# PC O-35:0

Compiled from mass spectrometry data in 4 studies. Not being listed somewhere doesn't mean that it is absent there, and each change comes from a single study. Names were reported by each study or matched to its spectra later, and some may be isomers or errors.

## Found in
  whole body (Haemonchus contortus)  1 study
  HEK293 cells (Homo sapiens)  1 study
  22Rv1 cells (Homo sapiens)  1 study
  MIA PaCa-2 cells (Homo sapiens)  1 study
  brain (Mus musculus)  1 study